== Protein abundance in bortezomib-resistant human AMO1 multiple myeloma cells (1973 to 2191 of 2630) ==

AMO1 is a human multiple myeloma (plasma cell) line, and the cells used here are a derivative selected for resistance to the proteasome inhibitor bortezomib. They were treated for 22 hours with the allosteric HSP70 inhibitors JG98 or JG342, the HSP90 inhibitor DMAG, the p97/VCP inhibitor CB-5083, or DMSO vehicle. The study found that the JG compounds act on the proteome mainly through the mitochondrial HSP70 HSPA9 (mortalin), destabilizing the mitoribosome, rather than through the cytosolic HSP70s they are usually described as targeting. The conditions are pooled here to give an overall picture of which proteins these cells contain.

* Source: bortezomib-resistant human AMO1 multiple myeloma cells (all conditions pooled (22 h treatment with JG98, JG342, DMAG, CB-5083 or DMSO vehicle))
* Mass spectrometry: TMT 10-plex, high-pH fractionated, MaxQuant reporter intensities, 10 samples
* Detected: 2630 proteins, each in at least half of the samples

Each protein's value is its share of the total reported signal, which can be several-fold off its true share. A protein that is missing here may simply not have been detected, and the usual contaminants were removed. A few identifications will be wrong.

* TP53BP2, Apoptosis-stimulating of p53 protein 2 [40 ppm]
* CSRP1, Cysteine and glycine-rich protein 1 [40 ppm]
* GAA, Lysosomal alpha-glucosidase [40 ppm]
* KNOP1, Lysine-rich nucleolar protein 1 [40 ppm]
* NSMCE2, E3 SUMO-protein ligase NSE2 [40 ppm]
* URI1, Unconventional prefoldin RPB5 interactor 1 [40 ppm]
* CHCHD10, Coiled-coil-helix-coiled-coil-helix domain-containing protein 10, mitochondrial [40 ppm]
* NUDCD2, NudC domain-containing protein 2 [40 ppm]
* CSTF2T, Cleavage stimulation factor subunit 2 tau variant [40 ppm]
* RELB, Transcription factor RelB [39 ppm]
* ATP13A1, Endoplasmic reticulum transmembrane helix translocase [39 ppm]
* PPP2R1B, Serine/threonine-protein phosphatase 2A 65 kDa regulatory subunit A beta isoform [39 ppm]
* IRF2BP1, Interferon regulatory factor 2-binding protein 1 [39 ppm]
* ELF1, ETS-related transcription factor Elf-1 [39 ppm]
* GAPVD1, GTPase-activating protein and VPS9 domain-containing protein 1 [39 ppm]
* ZFP91, E3 ubiquitin-protein ligase ZFP91 [39 ppm]
* GFM1, Elongation factor G, mitochondrial [39 ppm]
* GCLC, Glutamate--cysteine ligase catalytic subunit [39 ppm]
* UTP18, U3 small nucleolar RNA-associated protein 18 homolog [39 ppm]
* YWHAH, 14-3-3 protein eta [39 ppm]
* NFX1, Transcriptional repressor NF-X1 [39 ppm]
* NUSAP1, Nucleolar and spindle-associated protein 1 [39 ppm]
* TRMT2A, tRNA (uracil-5-)-methyltransferase homolog A [39 ppm]
* UIMC1, BRCA1-A complex subunit RAP80 [39 ppm]
* POU2F1/POU2F3, POU domain, class 2, transcription factor 1 [38 ppm]
* ZFAND1, AN1-type zinc finger protein 1 [38 ppm]
* PPP4R3A/PPP4R3B, Serine/threonine-protein phosphatase 4 regulatory subunit 3A [38 ppm]
* EMC8, ER membrane protein complex subunit 8 [38 ppm]
* SAR1B/SAR1A, Small COPII coat GTPase SAR1B [38 ppm]
* USP10, Ubiquitin carboxyl-terminal hydrolase 10 [38 ppm]
* POLA1, DNA polymerase alpha catalytic subunit [38 ppm]
* NUP205, Nuclear pore complex protein Nup205 [38 ppm]
* MIEF1, Mitochondrial ribosome and complex I assembly factor AltMIEF1 [38 ppm]
* ASS1, Argininosuccinate synthase [38 ppm]
* POLD1, DNA polymerase delta catalytic subunit [38 ppm]
* TRIP10, Cdc42-interacting protein 4 [38 ppm]
* UTP4, U3 small nucleolar RNA-associated protein 4 homolog [38 ppm]
* GNS, N-acetylglucosamine-6-sulfatase [37 ppm]
* ATRX, Transcriptional regulator ATRX [37 ppm]
* GUK1, Guanylate kinase [37 ppm]
* GNG5, Guanine nucleotide-binding protein G(I)/G(S)/G(O) subunit gamma-5 [37 ppm]
* DDI2, Protein DDI1 homolog 2 [37 ppm]
* NXF1, Nuclear RNA export factor 1 [37 ppm]
* HSP90AA4P, Putative heat shock protein HSP 90-alpha A4 [37 ppm]
* TJP2, Tight junction protein 2 [37 ppm]
* SEC24B, Protein transport protein Sec24B [37 ppm]
* TRIM56, E3 ubiquitin-protein ligase TRIM56 [37 ppm]
* MECP2, Methyl-CpG-binding protein 2 [36 ppm]
* ANKLE2, Ankyrin repeat and LEM domain-containing protein 2 [36 ppm]
* ZNHIT3, Zinc finger HIT domain-containing protein 3 [36 ppm]
* RPE, Ribulose-phosphate 3-epimerase [36 ppm]
* RPA3, Replication protein A 14 kDa subunit [36 ppm]
* NDUFC2-KCTD14/NDUFC2, NADH dehydrogenase [ubiquinone] 1 subunit C2, isoform 2 [36 ppm]
* NOL12, Nucleolar protein 12 [36 ppm]
* IMP4, U3 small nucleolar ribonucleoprotein protein IMP4 [36 ppm]
* RGS10, Regulator of G-protein signaling 10 [36 ppm]
* NCBP2, Nuclear cap-binding protein subunit 2 [36 ppm]
* XPNPEP1, Xaa-Pro aminopeptidase 1 [36 ppm]
* HLTF, Helicase-like transcription factor [35 ppm]
* ZNF207, BUB3-interacting and GLEBS motif-containing protein ZNF207 [35 ppm]
* SPR, Sepiapterin reductase [35 ppm]
* TCF3, Transcription factor E2-alpha [35 ppm]
* LIMD1, LIM domain-containing protein 1 [35 ppm]
* RNF113A, E3 ubiquitin-protein ligase RNF113A [35 ppm]
* RTF2, Replication termination factor 2 [35 ppm]
* PIP4K2A, Phosphatidylinositol 5-phosphate 4-kinase type-2 alpha [35 ppm]
* ATXN2, Ataxin-2 [35 ppm]
* OTUD6B, Deubiquitinase OTUD6B [35 ppm]
* NCAPG, Condensin complex subunit 3 [35 ppm]
* MPG, DNA-3-methyladenine glycosylase [34 ppm]
* HYPK, Huntingtin-interacting protein K [34 ppm]
* UCK2, Uridine-cytidine kinase 2 [34 ppm]
* PHF8/PHF2, Histone lysine demethylase PHF8 [34 ppm]
* HNRNPLL, Heterogeneous nuclear ribonucleoprotein L-like [34 ppm]
* STS, Steryl-sulfatase [34 ppm]
* DAP, Death-associated protein 1 [34 ppm]
* NFS1, Cysteine desulfurase [34 ppm]
* PAIP2, Polyadenylate-binding protein-interacting protein 2 [33 ppm]
* LSM4, U6 snRNA-associated Sm-like protein LSm4 [33 ppm]
* SARS2, Serine--tRNA ligase, mitochondrial [33 ppm]
* ANKHD1, Ankyrin repeat and KH domain-containing protein 1 [33 ppm]
* SEC16A, Protein transport protein Sec16A [33 ppm]
* SUN2, SUN domain-containing protein 2 [33 ppm]
* PHF10, PHD finger protein 10 [33 ppm]
* THOC1, THO complex subunit 1 [33 ppm]
* MCM3AP, Germinal-center associated nuclear protein [33 ppm]
* GGCT, Gamma-glutamylcyclotransferase [33 ppm]
* VPS35, Vacuolar protein sorting-associated protein 35 [32 ppm]
* GTPBP3, 5-taurinomethyluridine-[tRNA] synthase subunit GTPB3, mitochondrial [32 ppm]
* SETD7, Histone-lysine N-methyltransferase SETD7 [32 ppm]
* APIP, Methylthioribulose-1-phosphate dehydratase [32 ppm]
* WTAP, Pre-mRNA-splicing regulator WTAP [32 ppm]
* MRPL13, Large ribosomal subunit protein uL13m [32 ppm]
* YARS2, Tyrosine--tRNA ligase, mitochondrial [32 ppm]
* HMGN5, High mobility group nucleosome-binding domain-containing protein 5 [32 ppm]
* SUGP1, SURP and G-patch domain-containing protein 1 [32 ppm]
* COX6A1, Cytochrome c oxidase subunit 6A1, mitochondrial [32 ppm]
* MRPL55, Large ribosomal subunit protein mL55 [32 ppm]
* WDR77, Methylosome protein WDR77 [32 ppm]
* IMPA1, Inositol monophosphatase 1 [32 ppm]
* RGS1, Regulator of G-protein signaling 1 [32 ppm]
* EIF4EBP1, Eukaryotic translation initiation factor 4E-binding protein 1 [32 ppm]
* NOP10, H/ACA ribonucleoprotein complex subunit 3 [31 ppm]
* GCHFR, GTP cyclohydrolase 1 feedback regulatory protein [31 ppm]
* SCRIB, Protein scribble homolog [31 ppm]
* LAMTOR2, Ragulator complex protein LAMTOR2 [31 ppm]
* ZCRB1, Zinc finger CCHC-type and RNA-binding motif-containing protein 1 [31 ppm]
* THOC2, THO complex subunit 2 [31 ppm]
* TRIM14, Tripartite motif-containing protein 14 [31 ppm]
* TUBB8, Tubulin beta-8 chain [31 ppm]
* FLYWCH2, FLYWCH family member 2 [31 ppm]
* NUBP1, Cytosolic Fe-S cluster assembly factor NUBP1 [31 ppm]
* RDH13, Retinol dehydrogenase 13 [31 ppm]
* ARMCX3, Armadillo repeat-containing X-linked protein 3 [31 ppm]
* AKAP8L, A-kinase anchor protein 8-like [31 ppm]
* RAB21, Ras-related protein Rab-21 [31 ppm]
* CRYZ, Quinone oxidoreductase [31 ppm]
* EMC10, ER membrane protein complex subunit 10 [30 ppm]
* CRNKL1, Crooked neck-like protein 1 [30 ppm]
* PITPNA, Phosphatidylinositol transfer protein alpha isoform [30 ppm]
* ATP6V1C1, V-type proton ATPase subunit C 1 [30 ppm]
* KTI12, Protein KTI12 homolog [30 ppm]
* TP53BP1, TP53-binding protein 1 [30 ppm]
* MRPL39, Large ribosomal subunit protein mL39 [30 ppm]
* CUL4B, Cullin-4B [30 ppm]
* H3-3A, Histone H3.3 [30 ppm]
* PTPN1, Tyrosine-protein phosphatase non-receptor type 1 [30 ppm]
* ABCF2, ATP-binding cassette sub-family F member 2 [30 ppm]
* L2HGDH, L-2-hydroxyglutarate dehydrogenase, mitochondrial [30 ppm]
* ARPC2, Actin-related protein 2/3 complex subunit 2 [30 ppm]
* QPRT, Nicotinate-nucleotide pyrophosphorylase [carboxylating] [30 ppm]
* IKBKG, NF-kappa-B essential modulator [29 ppm]
* CC2D1A, Coiled-coil and C2 domain-containing protein 1A [29 ppm]
* SRA1, Steroid receptor RNA activator 1 [29 ppm]
* OSTF1, Osteoclast-stimulating factor 1 [29 ppm]
* SRCAP, Helicase SRCAP [29 ppm]
* MRPL53, Large ribosomal subunit protein mL53 [29 ppm]
* DNAJC17, DnaJ homolog subfamily C member 17 [29 ppm]
* ADD3, Gamma-adducin [29 ppm]
* STX4, Syntaxin-4 [29 ppm]
* GTPBP10, GTP-binding protein 10 [29 ppm]
* UBE2C, Ubiquitin-conjugating enzyme E2 C [29 ppm]
* BLMH, Bleomycin hydrolase [29 ppm]
* MVB12A, Multivesicular body subunit 12A [29 ppm]
* IDI1/IDI2, Isopentenyl-diphosphate Delta-isomerase 1 [29 ppm]
* PPP1R8, Nuclear inhibitor of protein phosphatase 1 [28 ppm]
* DHX29, ATP-dependent RNA helicase DHX29 [28 ppm]
* CISD1, CDGSH iron-sulfur domain-containing protein 1 [28 ppm]
* KCMF1, E3 ubiquitin-protein ligase KCMF1 [28 ppm]
* GOLPH3, Golgi phosphoprotein 3 [28 ppm]
* ZC3H13, Zinc finger CCCH domain-containing protein 13 [28 ppm]
* SRPK1, SRSF protein kinase 1 [28 ppm]
* OTUD7B, OTU domain-containing protein 7B [28 ppm]
* HERPUD1, Homocysteine-responsive endoplasmic reticulum-resident ubiquitin-like domain member 1 protein [28 ppm]
* SREK1IP1, Protein SREK1IP1 [28 ppm]
* MRPL43, Large ribosomal subunit protein mL43 [28 ppm]
* LAMP2, Lysosome-associated membrane glycoprotein 2 [28 ppm]
* RAB5B, Ras-related protein Rab-5B [28 ppm]
* USP39, Ubiquitin carboxyl-terminal hydrolase 39 [28 ppm]
* RAB3GAP1, Rab3 GTPase-activating protein catalytic subunit [28 ppm]
* MRGBP, MRG/MORF4L-binding protein [28 ppm]
* CXXC1, CXXC-type zinc finger protein 1 [28 ppm]
* RAB6A/RAB6B/RAB39A, Ras-related protein Rab-6A [28 ppm]
* TNKS1BP1, 182 kDa tankyrase-1-binding protein [28 ppm]
* MMS19, MMS19 nucleotide excision repair protein homolog [28 ppm]
* GLA, Alpha-galactosidase A [28 ppm]
* ZMYM3, Zinc finger MYM-type protein 3 [28 ppm]
* NECTIN1, Nectin-1 [28 ppm]
* KCNAB2, Voltage-gated potassium channel subunit beta-2 [28 ppm]
* PAXX, Protein PAXX [28 ppm]
* ZBTB7B, Zinc finger and BTB domain-containing protein 7B [28 ppm]
* PDCD10, Programmed cell death protein 10 [28 ppm]
* SCO2, Protein SCO2 homolog, mitochondrial [28 ppm]
* PTRH2, Peptidyl-tRNA hydrolase 2, mitochondrial [27 ppm]
* MYO18A, Unconventional myosin-XVIIIa [27 ppm]
* CLYBL, Citramalyl-CoA lyase, mitochondrial [27 ppm]
* PEX11B, Peroxisomal membrane protein 11B [27 ppm]
* LILRB4, Leukocyte immunoglobulin-like receptor subfamily B member 4 [27 ppm]
* UROD, Uroporphyrinogen decarboxylase [27 ppm]
* PITHD1, PITH domain-containing protein 1 [27 ppm]
* WDR76, WD repeat-containing protein 76 [27 ppm]
* MORF4L2, Mortality factor 4-like protein 2 [27 ppm]
* LSM14A, Protein LSM14 homolog A [27 ppm]
* GATD1, Glutamine amidotransferase-like class 1 domain-containing protein 1 [27 ppm]
* SUMF2, Inactive C-alpha-formylglycine-generating enzyme 2 [27 ppm]
* LARP1B, La-related protein 1B [26 ppm]
* ZNF24, Zinc finger protein 24 [26 ppm]
* NELFB, Negative elongation factor B [26 ppm]
* MMUT, Methylmalonyl-CoA mutase, mitochondrial [26 ppm]
* RCSD1, CapZ-interacting protein [26 ppm]
* FAH, Fumarylacetoacetase [26 ppm]
* PDF, Peptide deformylase, mitochondrial [26 ppm]
* CCS, Copper chaperone for superoxide dismutase [26 ppm]
* EPB41, Protein 4.1 [26 ppm]
* CDCA8, Borealin [26 ppm]
* MAP2K3, Dual specificity mitogen-activated protein kinase kinase 3 [26 ppm]
* FN3KRP, Ketosamine-3-kinase [26 ppm]
* RPS6KA1, Ribosomal protein S6 kinase alpha-1 [26 ppm]
* MIA2, Melanoma inhibitory activity protein 2 [26 ppm]
* XPO1, Exportin-1 [25 ppm]
* CYB5R1, NADH-cytochrome b5 reductase 1 [25 ppm]
* WASH3P/WASH2P, Putative WAS protein family homolog 3 [25 ppm]
* POLR1C, DNA-directed RNA polymerases I and III subunit RPAC1 [25 ppm]
* NFATC2IP, NFATC2-interacting protein [25 ppm]
* MRPL2, Large ribosomal subunit protein uL2m [25 ppm]
* NOM1, Nucleolar MIF4G domain-containing protein 1 [25 ppm]
* CSNK2A3/CSNK2A1, Casein kinase II subunit alpha 3 [25 ppm]
* DCP1B, mRNA-decapping enzyme 1B [25 ppm]
* HGS, Hepatocyte growth factor-regulated tyrosine kinase substrate [25 ppm]
* RASAL3, RAS protein activator like-3 [25 ppm]
* LEO1, RNA polymerase-associated protein LEO1 [25 ppm]
* GPATCH1, G patch domain-containing protein 1 [25 ppm]
* COX17, Cytochrome c oxidase copper chaperone [24 ppm]
* LARS2, Leucine--tRNA ligase, mitochondrial [24 ppm]
* HEBP1, Heme-binding protein 1 [24 ppm]
* ADISSP, Adipose-secreted signaling protein [24 ppm]
* PFKL, ATP-dependent 6-phosphofructokinase, liver type [24 ppm]
* SUZ12, Polycomb protein SUZ12 [24 ppm]
* SDF2L1, Stromal cell-derived factor 2-like protein 1 [24 ppm]